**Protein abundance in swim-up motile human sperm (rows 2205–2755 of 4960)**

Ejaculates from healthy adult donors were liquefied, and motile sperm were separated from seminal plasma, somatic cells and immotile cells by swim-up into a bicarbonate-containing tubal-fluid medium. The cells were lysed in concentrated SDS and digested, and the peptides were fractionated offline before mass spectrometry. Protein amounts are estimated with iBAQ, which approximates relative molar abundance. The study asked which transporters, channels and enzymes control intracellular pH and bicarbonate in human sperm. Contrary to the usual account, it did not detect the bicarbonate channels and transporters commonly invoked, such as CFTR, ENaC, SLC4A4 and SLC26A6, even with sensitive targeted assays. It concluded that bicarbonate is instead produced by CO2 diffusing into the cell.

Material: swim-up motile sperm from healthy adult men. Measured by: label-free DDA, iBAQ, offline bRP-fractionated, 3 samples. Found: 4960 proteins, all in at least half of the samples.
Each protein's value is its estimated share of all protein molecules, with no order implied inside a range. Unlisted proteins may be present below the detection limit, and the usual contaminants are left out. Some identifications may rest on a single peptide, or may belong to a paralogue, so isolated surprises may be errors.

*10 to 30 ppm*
• AACS
• ABCF3
• ABCG4
• ABHD17B
• ACACA
• ACAD11
• ACBD3
• ACOT9
• ACP6
• ACTB
• ACTL7B
• ADAD1
• ADAM2
• ADAMTS1
• ADPGK
• ADSS2
• AGFG1
• AGL
• AGRP
• AGT
• AKT1
• AKTIP
• ALDH2
• ALDH3A2
• ALG1
• ALG2
• ALG5
• ALG8
• ALG9
• ALKBH7
• AMZ2
• ANKAR
• AP1S1
• AP1S2
• AP3S1
• APEX1
• APPL2
• AQP11
• ARAF
• ARFGEF2
• ARG1
• ARIH1
• ARL13A
• ARL6IP5
• ARMH2
• ASPA
• ATG7
• ATL1
• ATP11A
• ATP5MJ
• ATP6AP1
• ATP6V0A1
• ATP6V1D
• ATP6V1H
• ATP8A2
• AUH
• BBS5
• BBS7
• BCL2L14
• BDH2
• BRK1
• BTD
• BTN2A1
• BZW1
• C10orf53
• C11orf68
• C12orf71
• C16orf78
• C16orf95
• C2CD6
• C2orf81
• C3orf20
• C6orf89
• C8orf74
• CABCOCO1
• CABS1
• CALCOCO2
• CALU
• CATSPERB
• CATSPERG
• CBL
• CCDC138
• CCDC150
• CCDC158
• CCDC166
• CCDC180
• CCDC38
• CCDC62
• CCDC7
• CCZ1/CCZ1B
• CD81
• CDK16
• CEP295NL
• CEP70
• CES1
• CFAP144
• CFAP221
• CFAP54
• CFAP74
• CFAP99
• CHCHD4
• CHKA
• CHPT1
• CIAO1
• CIBAR1
• CIMIP6
• CKMT1A
• CLEC16A
• CLGN
• CLPB
• CLPP
• CLTB
• CLYBL
• CMC2
• CNDP1
• COG2
• COG4
• COG7
• COPE
• COPG2
• CPPED1
• CRK
• CRLF3
• CSDE1
• CTSL
• CTSS
• CUL5
• CYBC1
• DBNL
• DCAF1
• DCAF10
• DCAF6
• DCK
• DDHD1
• DDX1
• DEFB104A
• DEFB132
• DERA
• DERL1
• DFFA
• DGCR6L
• DGKA
• DHRS1
• DHX32
• DHX9
• DKK4
• DLEC1
• DNAAF19
• DNAJC19
• DNAJC5B
• DNM1L
• DNM2
• DPH5
• DPY30
• DPYSL2
• DRG2
• DTD1
• DUSP15
• DUSP23
• DYNC1I2
• DYNC1LI1
• ECHDC1
• ECPAS
• EDIL3
• EIF1AX
• EIF2B3
• EIF4H
• EIF5
• EIF5A2
• EIF5B
• ELAVL1
• ELMOD2
• ENO4
• EPHX1
• ERH
• ERO1A
• ESPN
• FAHD1
• FBXO24
• FBXO36
• FBXO7
• FECH
• FLII
• FNTA
• FOLH1/FOLH1B
• FSCN1
• FXN
• FXR1
• GABARAPL2
• GALM
• GALNT3
• GARIN5A
• GATD1
• GBE1
• GCN1
• GET1
• GGT1/GGT3P/GGT2P
• GLRX5
• GLT8D1
• GMDS
• GMPS
• GNE
• GNL1
• GOLGA6L6
• GOT1L1
• GRK3
• GRK6
• GSDMD
• GSG1
• GSTK1
• GSTM2
• GYS1
• H1-10
• H3Y2/H3Y1
• HARS1
• HDGFL3
• HDLBP
• HERC4
• HGS
• HK3
• HMGCL
• HMGCS1
• HNRNPL
• HSD17B12
• HUWE1
• ICA1
• IFRD2
• IFT122
• IFT140
• IFT22
• IFT57
• IFT80
• IGFBP2
• INTS11
• IPO13
• IPO7
• IQCK
• JAK1
• JMJD4
• KCNU1
• KIAA2013
• KIFC3
• KLC1
• KLK11
• KRT18
• KTN1
• LAMB2
• LAMC1
• LAMP2
• LAMTOR4
• LBR
• LEPROTL1
• LETM2
• LGALS3BP
• LGALS7
• LGALS8
• LMNB1
• LPCAT2
• LRGUK
• LRPAP1
• LRRC59
• LRRD1
• LRRIQ3
• LSM4
• LY6K
• LYPD4
• M6PR
• MAB21L1
• MAGEA4
• MAPK15
• MATN2
• MCCC1
• MECR
• MEX3D
• MLF2
• MMAA
• MOB2
• MOB4
• MS4A5
• MSTO1
• MT-ND1
• MTA1
• MTHFD1
• MTMR6
• MUC6
• MVP
• MYH10
• MYH14
• MYO5C
• NCCRP1
• NCKAP1
• NCLN
• NDUFAF3
• NDUFAF6
• NDUFAF8
• NDUFB1
• NDUFV3
• NEDD4L
• NEU3
• NFU1
• NIBAN1
• NIPSNAP1
• NLRX1
• NME3
• NMNAT3
• NQO1
• NRBP1
• NTPCR
• NUBP2
• NUDT16
• NUP107
• NUP160
• NUP50
• NUPR2
• ORMDL3
• OSBP
• OSTF1
• OVCA2
• OVCH2
• PAAF1
• PAIP1
• PAOX
• PAQR7
• PARS2
• PBDC1
• PBXIP1
• PCBD2
• PCNP
• PCYT1B
• PDCD10
• PDE10A
• PDE4D
• PDILT
• PDLIM5
• PDP1
• PDXDC1
• PELO
• PFDN2
• PGM2
• PGS1
• PHF8
• PHKB
• PHOSPHO1
• PHYHIPL
• PICK1
• PIP5K1C
• PITPNB
• PIWIL1
• PKP1
• PLGRKT
• PLSCR1
• PM20D2
• PNP
• PNPLA6
• POC5
• POLR2H
• PPAT
• PPIL1
• PPM1F
• PPP1R12A
• PPP1R2C
• PPP2R5D
• PPP3R1
• PPP6R3
• PREP
• PRIM2
• PRKAR1B
• PRKCD
• PRPSAP1
• PSAT1
• PSEN1
• PSMB9
• PSMG4
• PSPH
• PTBP3
• PTP4A1
• PTPN1
• PTPRC
• PTRH2
• PTRHD1
• PUSL1
• QNG1
• RAB1B
• RAB21
• RAB23
• RAB8B
• RABGGTB
• RAP2B
• RELCH
• RGPD5
• RHEB
• RHOG
• RMDN1
• RNF126
• RNF141
• RNF7
• RP2
• RRAGA
• RRM1
• RSPH10B2
• RTCA
• S100A14
• SAMD15
• SARS2
• SCO1
• SCP2
• SCPEP1
• SCUBE1
• SDF4
• SEC14L1
• SEC31A
• SEC61B
• SEL1L
• SELENBP1
• SELENOF
• SEPTIN2
• SEPTIN8
• SERPINB9
• SESN3
• SETD3
• SETD9
• SFPQ
• SFRP1
• SFXN4
• SH3GLB2
• SIRT2
• SIRT5
• SLC25A21
• SLC25A32
• SLC25A37
• SLC25A40
• SLC27A4
• SLC30A1
• SLC35A4
• SLC37A4
• SLC3A2
• SMAP1
• SMPD2
• SNAP23
• SNF8
• SNRNP70
• SNRPE
• SNX2
• SNX3
• SORT1
• SPAG9
• SPATA31A1
• SPATA31C2
• SPATA7
• SPEF2
• SPINT2
• SPON2
• SPPL2B
• SPR
• SPTBN1
• SRP14
• SRPK2
• STAM2
• STC1
• STK33
• STMN1
• STT3B
• STUB1
• STX5
• STX7
• STX8
• SUB1
• SUPV3L1
• SYT5
• TACO1
• TAGLN2
• TARBP2
• TARDBP
• TATDN1
• TATDN3
• TBC1D15
• TBC1D23
• TBCA
• TBCEL
• TBX1
• TESC
• TEX30
• TEX38
• TIMM23/TIMM23B
• TIMM44
• TIMM9
• TIPRL
• TMED3
• TMEM177
• TMEM219
• TMEM256
• TMEM43
• TMEM65
• TMX1
• TNPO1
• TNPO3
• TOM1L2
• TOMM20L
• TOR1AIP1
• TPD52L3
• TPM4
• TRAPPC5
• TRIM25
• TSGA13
• TSNAXIP1
• TSPAN8
• TSTD1
• TTC27
• TTC39A
• TTC9C
• TUBA4A
• TUBG1/TUBG2
• TXNDC5
• TXNDC9
• TYMP
• TYW5
• UBE2V2
• UBE3A
• UBFD1
• UFM1
• UNC45A
• UPF1
• UROD
• USP40
• VKORC1
• VPS26B
• VPS4A
• VTI1A
• VTI1B
• WDR11
• WDR35
• WDR5
• WDR54
• WFS1
• WRAP73
• XKR3
• XPNPEP3
• XRCC6
• YARS2
• YBEY
• YBX2
• YJEFN3
• YPEL5
• ZC3H18
• ZDHHC3
• ZFPL1
• ZMYND10
• ZNHIT2
• ZNRD2
• ZNRF2
• ZNRF4